== Protein content of wild-type Saccharomyces cerevisiae cells used as a control for X-ray resistance selection [1-396 of 793] ==

Wild-type baker's yeast cells were grown as the unselected reference strain in a study that evolved an X-ray-tolerant strain through repeated exposure to increasing radiation doses. Whole cells were normalized by cell number, lysed, and their proteins measured by mass spectrometry with isobaric labelling.

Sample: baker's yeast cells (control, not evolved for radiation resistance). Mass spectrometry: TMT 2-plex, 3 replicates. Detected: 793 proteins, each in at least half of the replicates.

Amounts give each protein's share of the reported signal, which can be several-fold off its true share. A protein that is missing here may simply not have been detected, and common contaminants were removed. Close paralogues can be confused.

1. AHP1 Peroxiredoxin AHP1 [P38013] [3.4%]
2. ZEO1 Protein ZEO1 [Q08245] [2.6%]
3. CPR1 Peptidyl-prolyl cis-trans isomerase [P14832] [2.5%]
4. RPS31 Ubiquitin-ribosomal protein eS31 fusion protein [P05759] [2.2%]
5. SOD1 Superoxide dismutase [Cu-Zn] [P00445] [2.1%]
6. PGK1 Phosphoglycerate kinase [P00560] [1.9%]
7. ADO1 Adenosine kinase [P47143] [1.8%]
8. MLC1 Myosin light chain 1 [P53141] [1.4%]
9. YLR179C Uncharacterized protein YLR179C [Q06252] [1.3%]
10. TPI1 Triosephosphate isomerase [P00942] [1.3%]
11. TMA19 Translationally-controlled tumor protein homolog [P35691] [1.2%]
12. SSA1 Heat shock protein SSA1 [P10591] [1.2%]
13. HSP26 Heat shock protein 26 [P15992] [1.1%]
14. TRX2 Thioredoxin-2 [P22803] [1%]
15. HSP104 Heat shock protein 104 [P31539] [0.94%]
16. PDC1 Pyruvate decarboxylase isozyme 1 [P06169] [0.92%]
17. SSA2 Heat shock protein SSA2 [P10592] [0.88%]
18. EFB1 Elongation factor 1-beta [P32471] [0.87%]
19. FPR1 FK506-binding protein 1 [P20081] [0.86%]
20. ADH1 Alcohol dehydrogenase 1 [P00330] [0.84%]
21. HSP12 12 kDa heat shock protein [P22943] [0.78%]
22. RPP0 Large ribosomal subunit protein uL10 [P05317] [0.77%]
23. CUP1-2 Copper metallothionein 1-2 [P0CX81] [0.77%]
24. HRI1 Protein HRI1 [Q05905] [0.77%]
25. RTC3 Restriction of telomere capping protein 3 [P38804] [0.73%]
26. ENO2 Enolase 2 [P00925] [0.73%]
27. VMA4 V-type proton ATPase subunit E [P22203] [0.72%]
28. HSP31 Glutathione-independent glyoxalase HSP31 [Q04432] [0.71%]
29. FMP16 Protein FMP16, mitochondrial [Q12497] [0.7%]
30. ACP1 Acyl carrier protein, mitochondrial [P32463] [0.67%]
31. TEF1 Elongation factor 1-alpha [P02994] [0.65%]
32. CLC1 Clathrin light chain [P17891] [0.64%]
33. SSC1 Import motor subunit, mitochondrial [P0CS90] [0.61%]
34. ASC1 Small ribosomal subunit protein RACK1 [P38011] [0.6%]
35. RIB3 3,4-dihydroxy-2-butanone 4-phosphate synthase [Q99258] [0.6%]
36. YRB1 Ran-specific GTPase-activating protein 1 [P41920] [0.6%]
37. CYC1 Cytochrome c isoform 1 [P00044] [0.59%]
38. CPR3 Peptidyl-prolyl cis-trans isomerase C, mitochondrial [P25719] [0.58%]
39. NTF2 Nuclear transport factor 2 [P33331] [0.57%]
40. SSE1 Heat shock protein homolog SSE1 [P32589] [0.57%]
41. CMD1 Calmodulin [P06787] [0.56%]
42. TRX1 Thioredoxin-1 [P22217] [0.56%]
43. ACB1 Acyl-CoA-binding protein [P31787] [0.55%]
44. YNL134C Uncharacterized protein YNL134C [P53912] [0.54%]
45. URA1 Dihydroorotate dehydrogenase (fumarate) [P28272] [0.53%]
46. HMF1 Protein HMF1 [P40037] [0.51%]
47. HSP10 10 kDa heat shock protein, mitochondrial [P38910] [0.49%]
48. THR4 Threonine synthase [P16120] [0.48%]
49. PGI1 Glucose-6-phosphate isomerase [P12709] [0.48%]
50. MIA40 Mitochondrial intermembrane space import and assembly protein 40 [P36046] [0.47%]
51. FBA1 Fructose-bisphosphate aldolase [P14540] [0.47%]
52. RPL5 Large ribosomal subunit protein uL18 [P26321] [0.47%]
53. STM1 Suppressor protein STM1 [P39015] [0.45%]
54. STI1 Heat shock protein STI1 [P15705] [0.44%]
55. LAT1 Dihydrolipoyllysine-residue acetyltransferase component of pyruvate dehydrogenase complex, mitochondrial [P12695] [0.44%]
56. CDC19 Pyruvate kinase 1 [P00549] [0.43%]
57. NPC2 Phosphatidylglycerol/phosphatidylinositol transfer protein [Q12408] [0.43%]
58. YPL225W Protein PBDC1 homolog [Q08971] [0.42%]
59. GPM1 Phosphoglycerate mutase 1 [P00950] [0.42%]
60. EFT1 Elongation factor 2 [P32324] [0.4%]
61. RNR4 Ribonucleoside-diphosphate reductase small chain 2 [P49723] [0.38%]
62. RPS21B Small ribosomal subunit protein eS21B [Q3E754] [0.37%]
63. TPM1 Tropomyosin-1 [P17536] [0.37%]
64. TAL1 Transaldolase [P15019] [0.37%]
65. IPP1 Inorganic pyrophosphatase [P00817] [0.35%]
66. HSC82 ATP-dependent molecular chaperone HSC82 [P15108] [0.35%]
67. SPE3 Spermidine synthase SPE3 [Q12074] [0.35%]
68. PAB1 Polyadenylate-binding protein, cytoplasmic and nuclear [P04147] [0.34%]
69. EDE1 EH domain-containing and endocytosis protein 1 [P34216] [0.34%]
70. TIF1 ATP-dependent RNA helicase eIF4A [P10081] [0.33%]
71. PBI2 Protease B inhibitor 2 [P0CT04] [0.33%]
72. MDM38 Mitochondrial distribution and morphology protein 38 [Q08179] [0.33%]
73. PFY1 Profilin [P07274] [0.33%]
74. PSA1 Mannose-1-phosphate guanyltransferase [P41940] [0.32%]
75. RPP2B Large ribosomal subunit protein P2B [P02400] [0.32%]
76. RPS5 Small ribosomal subunit protein uS7 [P26783] [0.32%]
77. SHB17 Sedoheptulose 1,7-bisphosphatase [P36136] [0.32%]
78. RPP2A Large ribosomal subunit protein P2A [P05319] [0.31%]
79. SFM1 Protein arginine N-methyltransferase SFM1 [Q12314] [0.31%]
80. TDH1 Glyceraldehyde-3-phosphate dehydrogenase 1 [P00360] [0.31%]
81. BFR1 Nuclear segregation protein BFR1 [P38934] [0.3%]
82. CPR6 Peptidyl-prolyl cis-trans isomerase CPR6 [P53691] [0.3%]
83. RPS28A Small ribosomal subunit protein eS28A [Q3E7X9] [0.3%]
84. LIA1 Deoxyhypusine hydroxylase [P47120] [0.3%]
85. EGD2 Nascent polypeptide-associated complex subunit alpha [P38879] [0.29%]
86. SGT2 Small glutamine-rich tetratricopeptide repeat-containing protein 2 [Q12118] [0.29%]
87. IDI1 Isopentenyl-diphosphate delta-isomerase [P15496] [0.28%]
88. RTN1 Reticulon-like protein 1 [Q04947] [0.28%]
89. SBA1 Co-chaperone protein SBA1 [P28707] [0.27%]
90. YBR085C-A Uncharacterized protein YBR085C-A [O43137] [0.26%]
91. OYE2 NADPH dehydrogenase 2 [Q03558] [0.26%]
92. QCR6 Cytochrome b-c1 complex subunit 6, mitochondrial [P00127] [0.26%]
93. PIL1 Sphingolipid long chain base-responsive protein PIL1 [P53252] [0.26%]
94. RPS4A Small ribosomal subunit protein eS4A [P0CX35] [0.25%]
95. RPL12B Large ribosomal subunit protein uL11B [P0CX54] [0.25%]
96. SAM4 Homocysteine S-methyltransferase 2 [Q08985] [0.25%]
97. DDR48 Stress protein DDR48 [P18899] [0.25%]
98. CCP1 Cytochrome c peroxidase, mitochondrial [P00431] [0.25%]
99. TSA1 Peroxiredoxin TSA1 [P34760] [0.25%]
100. COX17 Cytochrome c oxidase copper chaperone [Q12287] [0.25%]
101. RPB8 DNA-directed RNA polymerases I, II, and III subunit RPABC3 [P20436] [0.25%]
102. RPL25 Large ribosomal subunit protein uL23 [P04456] [0.24%]
103. YIL002W-A Uncharacterized protein YIL002W-A [Q3E7Z5] [0.24%]
104. YEF3 Elongation factor 3A [P16521] [0.24%]
105. VMA1 V-type proton ATPase catalytic subunit A [P17255] [0.23%]
106. TIF3 Eukaryotic translation initiation factor 4B [P34167] [0.23%]
107. ENO1 Enolase 1 [P00924] [0.23%]
108. RPL8B Large ribosomal subunit protein eL8B [P29453] [0.23%]
109. RPS19A Small ribosomal subunit protein eS19A [P07280] [0.22%]
110. DPH5 Diphthine methyl ester synthase [P32469] [0.22%]
111. PDI1 Protein disulfide-isomerase [P17967] [0.22%]
112. GUK1 Guanylate kinase [P15454] [0.21%]
113. RPP1A Large ribosomal subunit protein P1A [P05318] [0.21%]
114. CHZ1 Histone H2A.Z-specific chaperone CHZ1 [P40019] [0.21%]
115. RAD23 UV excision repair protein RAD23 [P32628] [0.21%]
116. SEC13 Protein transport protein SEC13 [Q04491] [0.21%]
117. ADK1 Adenylate kinase [P07170] [0.21%]
118. RPS3 Small ribosomal subunit protein uS3 [P05750] [0.21%]
119. YNR034W-A Uncharacterized protein YNR034W-A [Q3E841] [0.21%]
120. PMA1 Plasma membrane ATPase 1 [P05030] [0.2%]
121. FRD1 Fumarate reductase 1 [P32614] [0.2%]
122. HTB1 Histone H2B.1 [P02293] [0.2%]
123. ATP14 ATP synthase subunit H, mitochondrial [Q12349] [0.2%]
124. GCV3 Glycine cleavage system H protein, mitochondrial [P39726] [0.19%]
125. KAR2 Endoplasmic reticulum chaperone BiP [P16474] [0.19%]
126. MGE1 GrpE protein homolog, mitochondrial [P38523] [0.19%]
127. CYS3 Cystathionine gamma-lyase [P31373] [0.19%]
128. KGD2 Dihydrolipoyllysine-residue succinyltransferase component of 2-oxoglutarate dehydrogenase complex, mitochondrial [P19262] [0.19%]
129. LRP1 Exosome complex protein LRP1 [P38801] [0.19%]
130. EGD1 Nascent polypeptide-associated complex subunit beta-1 [Q02642] [0.19%]
131. HSP82 ATP-dependent molecular chaperone HSP82 [P02829] [0.19%]
132. INH1 F(1)-ATPase inhibitor IF(1), mitochondrial [P01097] [0.19%]
133. RPL1B Large ribosomal subunit protein uL1B [P0CX44] [0.19%]
134. CYS4 Cystathionine beta-synthase [P32582] [0.19%]
135. RPS12 Small ribosomal subunit protein eS12 [P48589] [0.18%]
136. CDC37 Hsp90 co-chaperone Cdc37 [P06101] [0.18%]
137. HNT1 Adenosine 5'-monophosphoramidase HNT1 [Q04344] [0.18%]
138. AI1 Putative COX1/OXI3 intron 1 protein [P03875] [0.18%]
139. SIS1 Protein SIS1 [P25294] [0.18%]
140. ATP7 ATP synthase subunit d, mitochondrial [P30902] [0.18%]
141. PMI40 Mannose-6-phosphate isomerase [P29952] [0.17%]
142. HSP60 Heat shock protein 60, mitochondrial [P19882] [0.17%]
143. ACO1 Aconitate hydratase, mitochondrial [P19414] [0.17%]
144. VMA2 V-type proton ATPase subunit B [P16140] [0.17%]
145. SES1 Serine--tRNA ligase, cytoplasmic [P07284] [0.17%]
146. STF2 ATPase-stabilizing factor 15 kDa protein [P16965] [0.16%]
147. RPS27B Small ribosomal subunit protein eS27B [P38711] [0.16%]
148. MRP8 Uncharacterized protein MRP8 [P35719] [0.16%]
149. YLR257W Uncharacterized protein YLR257W [Q06146] [0.16%]
150. YML079W Uncharacterized protein YML079W [Q03629] [0.16%]
151. YAR1 Ankyrin repeat-containing protein YAR1 [P46683] [0.16%]
152. PST2 Protoplast secreted protein 2 [Q12335] [0.16%]
153. SAH1 Adenosylhomocysteinase [P39954] [0.16%]
154. SMI1 Cell wall assembly regulator SMI1 [P32566] [0.16%]
155. YDL124W NADPH-dependent alpha-keto amide reductase [Q07551] [0.16%]
156. HEM13 Oxygen-dependent coproporphyrinogen-III oxidase [P11353] [0.15%]
157. FAS2 Fatty acid synthase subunit alpha [P19097] [0.15%]
158. HAM1 Inosine triphosphate pyrophosphatase [P47119] [0.15%]
159. DBP5 ATP-dependent RNA helicase DBP5 [P20449] [0.15%]
160. PDA1 Pyruvate dehydrogenase E1 component subunit alpha, mitochondrial [P16387] [0.15%]
161. TMA7 Translation machinery-associated protein 7 [Q3E764] [0.15%]
162. RPS7A Small ribosomal subunit protein eS7A [P26786] [0.15%]
163. HXK2 Hexokinase-2 [P04807] [0.15%]
164. SMT3 Ubiquitin-like protein SMT3 [Q12306] [0.15%]
165. ACT1 Actin [P60010] [0.15%]
166. HCR1 Eukaryotic translation initiation factor 3 subunit J [Q05775] [0.15%]
167. TUP1 General transcriptional corepressor TUP1 [P16649] [0.15%]
168. YBR053C Uncharacterized protein YBR053C [P38235] [0.14%]
169. RPS24A Small ribosomal subunit protein eS24A [P0CX31] [0.14%]
170. CNB1 Calcineurin subunit B [P25296] [0.14%]
171. MET17 Homocysteine/cysteine synthase [P06106] [0.14%]
172. POL30 Proliferating cell nuclear antigen [P15873] [0.14%]
173. SCD6 Protein SCD6 [P45978] [0.14%]
174. GRX1 Glutaredoxin-1 [P25373] [0.14%]
175. MAM33 Mitochondrial acidic protein MAM33 [P40513] [0.14%]
176. YGL242C Ankyrin repeat-containing protein YGL242C [P53066] [0.14%]
177. RPS17B Small ribosomal subunit protein eS17B [P14127] [0.14%]
178. DEF1 RNA polymerase II degradation factor 1 [P35732] [0.14%]
179. YKE2 Prefoldin subunit 6 [P52553] [0.14%]
180. RPL13B Large ribosomal subunit protein eL13B [P40212] [0.13%]
181. ERG3 Delta(7)-sterol 5(6)-desaturase ERG3 [P32353] [0.13%]
182. YET3 Endoplasmic reticulum transmembrane protein 3 [Q07451] [0.13%]
183. DSK2 Ubiquitin domain-containing protein DSK2 [P48510] [0.13%]
184. CYB2 L-lactate dehydrogenase (cytochrome) [P00175] [0.13%]
185. RPL16A Large ribosomal subunit protein uL13A [P26784] [0.13%]
186. RPE1 Ribulose-phosphate 3-epimerase [P46969] [0.13%]
187. ADH6 NADP-dependent alcohol dehydrogenase 6 [Q04894] [0.13%]
188. POR1 Non-selective voltage-gated ion channel 1 [P04840] [0.13%]
189. ATP19 ATP synthase subunit K, mitochondrial [P81451] [0.13%]
190. UBC4 Ubiquitin-conjugating enzyme E2 4 [P15731] [0.13%]
191. GRX2 Glutaredoxin-2 [P17695] [0.13%]
192. TIF6 Eukaryotic translation initiation factor 6 [Q12522] [0.13%]
193. SBP1 Single-stranded nucleic acid-binding protein [P10080] [0.13%]
194. COF1 Cofilin [Q03048] [0.12%]
195. TRX3 Thioredoxin-3, mitochondrial [P25372] [0.12%]
196. ADE57 Bifunctional purine biosynthetic protein ADE5,7 [P07244] [0.12%]
197. GLC8 Protein GLC8 [P41818] [0.12%]
198. RPS0A Small ribosomal subunit protein uS2A [P32905] [0.12%]
199. ATP1 ATP synthase subunit alpha, mitochondrial [P07251] [0.12%]
200. RNA1 Ran GTPase-activating protein 1 [P11745] [0.12%]
201. ABF2 ARS-binding factor 2, mitochondrial [Q02486] [0.12%]
202. ILV5 Ketol-acid reductoisomerase, mitochondrial [P06168] [0.12%]
203. TDH3 Glyceraldehyde-3-phosphate dehydrogenase 3 [P00359] [0.12%]
204. ATP2 ATP synthase subunit beta, mitochondrial [P00830] [0.12%]
205. RPL22A Large ribosomal subunit protein eL22A [P05749] [0.12%]
206. GPP1 Glycerol-1-phosphate phosphohydrolase 1 [P41277] [0.11%]
207. RPL10 Large ribosomal subunit protein uL16 [P41805] [0.11%]
208. SCW4 Probable family 17 glucosidase SCW4 [P53334] [0.11%]
209. IST2 Increased sodium tolerance protein 2 [P38250] [0.11%]
210. HXK1 Hexokinase-1 [P04806] [0.11%]
211. TPM2 Tropomyosin-2 [P40414] [0.11%]
212. RBL2 Tubulin-specific chaperone A [P48606] [0.11%]
213. PFK1 ATP-dependent 6-phosphofructokinase subunit alpha [P16861] [0.11%]
214. RDL1 Thiosulfate:glutathione sulfurtransferase [Q12305] [0.11%]
215. VMA10 V-type proton ATPase subunit G [P48836] [0.11%]
216. OLA1 Obg-like ATPase 1 [P38219] [0.11%]
217. TOM22 Mitochondrial import receptor subunit TOM22 [P49334] [0.11%]
218. ABP1 Actin-binding protein [P15891] [0.11%]
219. MIX17 Mitochondrial intermembrane space cysteine motif-containing protein MIX17 [Q03667] [0.1%]
220. GND1 6-phosphogluconate dehydrogenase, decarboxylating 1 [P38720] [0.1%]
221. LSP1 Sphingolipid long chain base-responsive protein LSP1 [Q12230] [0.1%]
222. ZPR1 Zinc finger chaperone ZPR1 [P53303] [0.1%]
223. REE1 Regulation of enolase protein 1 [P40893] [0.1%]
224. GRX3 Monothiol glutaredoxin-3 [Q03835] [0.1%]
225. MBF1 Multiprotein-bridging factor 1 [O14467] [0.1%]
226. HYP2 Eukaryotic translation initiation factor 5A-1 [P23301] [0.1%]
227. RPL34B Large ribosomal subunit protein eL34B [P40525] [0.1%]
228. KGD1 2-oxoglutarate dehydrogenase, mitochondrial [P20967] [0.1%]
229. MET22 3'(2'),5'-bisphosphate nucleotidase [P32179] [0.099%]
230. PFK2 ATP-dependent 6-phosphofructokinase subunit beta [P16862] [0.097%]
231. YMR090W UPF0659 protein YMR090W [Q04304] [0.097%]
232. CCS1 Superoxide dismutase 1 copper chaperone [P40202] [0.096%]
233. RNR2 Ribonucleoside-diphosphate reductase small chain 1 [P09938] [0.096%]
234. DED81 Asparagine--tRNA ligase, cytoplasmic [P38707] [0.095%]
235. TMA17 Translation machinery-associated protein 17 [Q12513] [0.095%]
236. HBN1 Putative nitroreductase HBN1 [Q96VH4] [0.094%]
237. NPT1 Nicotinate phosphoribosyltransferase [P39683] [0.093%]
238. SEC53 Phosphomannomutase [P07283] [0.091%]
239. CUE5 Ubiquitin-binding protein CUE5 [Q08412] [0.088%]
240. COY1 Protein CASP [P34237] [0.088%]
241. HTA2 Histone H2A.2 [P04912] [0.087%]
242. CDC48 Cell division control protein 48 [P25694] [0.087%]
243. CDC33 Eukaryotic translation initiation factor 4E [P07260] [0.086%]
244. IDP1 Isocitrate dehydrogenase [NADP], mitochondrial [P21954] [0.086%]
245. SCW10 Probable family 17 glucosidase SCW10 [Q04951] [0.085%]
246. GVP36 Protein GVP36 [P40531] [0.085%]
247. COX12 Cytochrome c oxidase subunit 12, mitochondrial [Q01519] [0.085%]
248. MXR1 Peptide methionine sulfoxide reductase [P40029] [0.085%]
249. YCR090C UPF0587 protein YCR090C [P25654] [0.085%]
250. BBC1 Myosin tail region-interacting protein MTI1 [P47068] [0.084%]
251. RGI1 Respiratory growth induced protein 1 [P40043] [0.083%]
252. RPN7 26S proteasome regulatory subunit RPN7 [Q06103] [0.083%]
253. MMF1 Protein MMF1, mitochondrial [P40185] [0.082%]
254. DID2 Vacuolar protein-sorting-associated protein 46 [P69771] [0.082%]
255. ALD6 Magnesium-activated aldehyde dehydrogenase, cytosolic [P54115] [0.081%]
256. CYB5 Cytochrome b5 [P40312] [0.081%]
257. CRP1 Cruciform DNA-recognizing protein 1 [P38845] [0.081%]
258. SRO9 RNA-binding protein SRO9 [P25567] [0.08%]
259. EIS1 Eisosome protein 1 [Q05050] [0.08%]
260. RPL17A Large ribosomal subunit protein uL22A [P05740] [0.08%]
261. GRS1 Glycine--tRNA ligase 1, mitochondrial [P38088] [0.079%]
262. YGP1 Protein YGP1 [P38616] [0.077%]
263. CPR5 Peptidyl-prolyl cis-trans isomerase D [P35176] [0.077%]
264. ATP5 ATP synthase subunit 5, mitochondrial [P09457] [0.076%]
265. RPL35A Large ribosomal subunit protein uL29A [P0CX84] [0.076%]
266. SSO2 Protein SSO2 [P39926] [0.076%]
267. ATP4 ATP synthase subunit 4, mitochondrial [P05626] [0.076%]
268. CDC3 Cell division control protein 3 [P32457] [0.075%]
269. BMH1 Protein BMH1 [P29311] [0.075%]
270. RAS2 Ras-like protein 2 [P01120] [0.074%]
271. RPL2B Large ribosomal subunit protein uL2B [P0CX46] [0.073%]
272. BNI5 Bud neck protein 5 [P53890] [0.073%]
273. SDH8 Succinate dehydrogenase assembly factor 4, mitochondrial [P38345] [0.071%]
274. ASF1 Histone chaperone ASF1 [P32447] [0.071%]
275. YPR148C Uncharacterized protein YPR148C [Q06523] [0.071%]
276. YAH1 Adrenodoxin homolog, mitochondrial [Q12184] [0.07%]
277. YME1 Mitochondrial inner membrane i-AAA protease supercomplex subunit YME1 [P32795] [0.069%]
278. SNC1 Synaptobrevin homolog 1 [P31109] [0.069%]
279. RPS0B Small ribosomal subunit protein uS2B [P46654] [0.068%]
280. SUB2 ATP-dependent RNA helicase SUB2 [Q07478] [0.068%]
281. RPA43 DNA-directed RNA polymerase I subunit RPA43 [P46669] [0.067%]
282. ZUO1 Zuotin [P32527] [0.067%]
283. PDX3 Pyridoxamine 5'-phosphate oxidase [P38075] [0.067%]
284. YMR099C Glucose-6-phosphate 1-epimerase [Q03161] [0.066%]
285. SCS2 Vesicle-associated membrane protein-associated protein SCS2 [P40075] [0.066%]
286. RPL31A Large ribosomal subunit protein eL31A [P0C2H8] [0.065%]
287. CHC1 Clathrin heavy chain [P22137] [0.065%]
288. BGL2 Glucan 1,3-beta-glucosidase [P15703] [0.065%]
289. HRP1 Nuclear polyadenylated RNA-binding protein 4 [Q99383] [0.065%]
290. RPN10 26S proteasome regulatory subunit RPN10 [P38886] [0.065%]
291. RPS6B Small ribosomal subunit protein eS6B [P0CX38] [0.065%]
292. SOD2 Superoxide dismutase [Mn], mitochondrial [P00447] [0.065%]
293. PYP1 Polyol phosphate phosphatase PYP1 [P53981] [0.065%]
294. RPN6 26S proteasome regulatory subunit RPN6 [Q12377] [0.064%]
295. MNP1 Large ribosomal subunit protein bL12m [P53163] [0.064%]
296. RPL42A Large ribosomal subunit protein eL42A [P0CX27] [0.063%]
297. HIS1 ATP phosphoribosyltransferase [P00498] [0.063%]
298. YHR138C Uncharacterized protein YHR138C [P38841] [0.063%]
299. RTN2 Reticulon-like protein 2 [Q12443] [0.063%]
300. RPS7B Small ribosomal subunit protein eS7B [P48164] [0.063%]
301. SCS7 Ceramide very long chain fatty acid hydroxylase SCS7 [Q03529] [0.062%]
302. ENT3 Epsin-3 [P47160] [0.062%]
303. WWM1 WW domain-containing protein WWM1 [P43582] [0.061%]
304. TIF11 Eukaryotic translation initiation factor 1A [P38912] [0.061%]
305. ECM33 Cell wall protein ECM33 [P38248] [0.06%]
306. TIM50 Mitochondrial import inner membrane translocase subunit TIM50 [Q02776] [0.06%]
307. VMA8 V-type proton ATPase subunit D [P32610] [0.06%]
308. RPS1B Small ribosomal subunit protein eS1B [P23248] [0.06%]
309. PIM1 Lon protease homolog, mitochondrial [P36775] [0.06%]
310. NSR1 Nuclear localization sequence-binding protein [P27476] [0.059%]
311. LYS12 Homoisocitrate dehydrogenase, mitochondrial [P40495] [0.059%]
312. RPL36A Large ribosomal subunit protein eL36A [P05745] [0.059%]
313. GLK1 Glucokinase-1 [P17709] [0.058%]
314. YRA1 RNA annealing protein YRA1 [Q12159] [0.058%]
315. RPS16B Small ribosomal subunit protein uS9B [P0CX52] [0.058%]
316. YSA1 ADP-ribose pyrophosphatase [Q01976] [0.057%]
317. YOR304C-A Uncharacterized protein YOR304C-A [O14468] [0.057%]
318. WRS1 Tryptophan--tRNA ligase, cytoplasmic [Q12109] [0.056%]
319. TIF34 Eukaryotic translation initiation factor 3 subunit I [P40217] [0.056%]
320. SNF7 Vacuolar-sorting protein SNF7 [P39929] [0.056%]
321. ASN1 Asparagine synthetase [glutamine-hydrolyzing] 1 [P49089] [0.055%]
322. SOL3 6-phosphogluconolactonase 3 [P38858] [0.055%]
323. VPH1 V-type proton ATPase subunit a, vacuolar isoform [P32563] [0.055%]
324. RPL14A Large ribosomal subunit protein eL14A [P36105] [0.054%]
325. VTI1 t-SNARE VTI1 [Q04338] [0.054%]
326. RPL38 Large ribosomal subunit protein eL38 [P49167] [0.054%]
327. YHR020W Putative proline--tRNA ligase YHR020W [P38708] [0.054%]
328. IDH1 Isocitrate dehydrogenase [NAD] subunit 1, mitochondrial [P28834] [0.053%]
329. PHO88 SRP-independent targeting protein 3 [P38264] [0.053%]
330. GUS1 Glutamate--tRNA ligase, cytoplasmic [P46655] [0.053%]
331. GLO1 Glyoxalase I [P50107] [0.053%]
332. THR1 Homoserine kinase [P17423] [0.053%]
333. RPS1A Small ribosomal subunit protein eS1A [P33442] [0.052%]
334. URA2 Multifunctional protein URA2 [P07259] [0.052%]
335. RAP1 DNA-binding protein RAP1 [P11938] [0.052%]
336. YPT7 Ypt/Rab-type GTPase YPT7 [P32939] [0.051%]
337. SEC16 COPII coat assembly protein SEC16 [P48415] [0.051%]
338. TIF4631 Eukaryotic initiation factor 4F subunit p150 [P39935] [0.051%]
339. ARO4 Phospho-2-dehydro-3-deoxyheptonate aldolase, tyrosine-inhibited [P32449] [0.051%]
340. RPL19A Large ribosomal subunit protein eL19A [P0CX82] [0.051%]
341. ILM1 Protein ILM1 [P47155] [0.05%]
342. RPS15 Small ribosomal subunit protein uS19 [Q01855] [0.05%]
343. YUH1 Ubiquitin carboxyl-terminal hydrolase YUH1 [P35127] [0.048%]
344. RPS25A Small ribosomal subunit protein eS25A [Q3E792] [0.047%]
345. TFS1 Carboxypeptidase Y inhibitor [P14306] [0.046%]
346. SEC27 Coatomer subunit beta' [P41811] [0.045%]
347. GYP5 GTPase-activating protein GYP5 [Q12344] [0.045%]
348. DOA1 Protein DOA1 [P36037] [0.044%]
349. PHO3 Constitutive acid phosphatase [P24031] [0.044%]
350. FRS2 Phenylalanine--tRNA ligase alpha subunit [P15625] [0.043%]
351. PDB1 Pyruvate dehydrogenase E1 component subunit beta, mitochondrial [P32473] [0.042%]
352. YFR016C Uncharacterized protein YFR016C [P43597] [0.042%]
353. YPT1 GTP-binding protein YPT1 [P01123] [0.041%]
354. SSZ1 Ribosome-associated complex subunit SSZ1 [P38788] [0.041%]
355. RPS14B Small ribosomal subunit protein uS11B [P39516] [0.041%]
356. PGM2 Phosphoglucomutase 2 [P37012] [0.041%]
357. ALA1 Alanine--tRNA ligase, mitochondrial [P40825] [0.041%]
358. SCP160 Protein SCP160 [P06105] [0.04%]
359. SPE2 S-adenosylmethionine decarboxylase proenzyme [P21182] [0.04%]
360. CAR2 Ornithine aminotransferase [P07991] [0.04%]
361. RPC19 DNA-directed RNA polymerases I and III subunit RPAC2 [P28000] [0.039%]
362. VAS1 Valine--tRNA ligase, mitochondrial [P07806] [0.039%]
363. PDX1 Pyruvate dehydrogenase complex protein X component, mitochondrial [P16451] [0.039%]
364. ARO8 Aromatic/aminoadipate aminotransferase 1 [P53090] [0.038%]
365. TRP5 Tryptophan synthase [P00931] [0.038%]
366. YPR1 Aldehyde reductase YPR1 [Q12458] [0.038%]
367. EGO2 Protein EGO2 [Q3E830] [0.038%]
368. COX6 Cytochrome c oxidase subunit 6, mitochondrial [P00427] [0.037%]
369. SSA4 Heat shock protein SSA4 [P22202] [0.037%]
370. APE2 Aminopeptidase 2, mitochondrial [P32454] [0.036%]
371. FAS1 Fatty acid synthase subunit beta [P07149] [0.036%]
372. SRV2 Adenylyl cyclase-associated protein [P17555] [0.036%]
373. HMO1 High mobility group protein 1 [Q03973] [0.036%]
374. CBF1 Centromere-binding protein 1 [P17106] [0.036%]
375. PBP1 PAB1-binding protein 1 [P53297] [0.036%]
376. CDC31 Cell division control protein 31 [P06704] [0.036%]
377. SNU13 13 kDa ribonucleoprotein-associated protein [P39990] [0.036%]
378. CCT2 T-complex protein 1 subunit beta [P39076] [0.036%]
379. MYO2 Myosin-2 [P19524] [0.035%]
380. RPS18A Small ribosomal subunit protein uS13A [P0CX55] [0.035%]
381. IRC22 Increased recombination centers protein 22 [P40006] [0.035%, detected in 2 of 3]
382. KAP123 Importin subunit beta-4 [P40069] [0.035%]
383. RRB1 Ribosome assembly protein RRB1 [Q04225] [0.034%]
384. SUB1 RNA polymerase II transcriptional coactivator SUB1 [P54000] [0.034%]
385. UBC1 Ubiquitin-conjugating enzyme E2 1 [P21734] [0.034%]
386. RVB1 RuvB-like protein 1 [Q03940] [0.034%]
387. LEO1 RNA polymerase-associated protein LEO1 [P38439] [0.034%]
388. RPT5 26S proteasome regulatory subunit 6A [P33297] [0.033%]
389. ERG20 Farnesyl pyrophosphate synthase [P08524] [0.033%]
390. SAM1 S-adenosylmethionine synthase 1 [P10659] [0.033%]
391. TDH2 Glyceraldehyde-3-phosphate dehydrogenase 2 [P00358] [0.033%]
392. NHP6A Non-histone chromosomal protein 6A [P11632] [0.033%]
393. CDC11 Cell division control protein 11 [P32458] [0.032%]
394. CDC60 Leucine--tRNA ligase, cytoplasmic [P26637] [0.032%]
395. TIF35 Eukaryotic translation initiation factor 3 subunit G [Q04067] [0.032%]
396. RPC37 DNA-directed RNA polymerase III subunit RPC5 [P36121] [0.032%]

Glycolytic and fermentative enzymes (PGK1, TPI1, PDC1, ADH1, ENO2) and translation factors rank highly, as expected for yeast. Several antioxidant proteins (AHP1, SOD1, TRX2) and stress-induced heat shock proteins (HSP26, HSP12, HSP104) also rank near the top. That stress signature often reflects cells in late growth or post-diauxic phase, and the growth stage at harvest is not stated.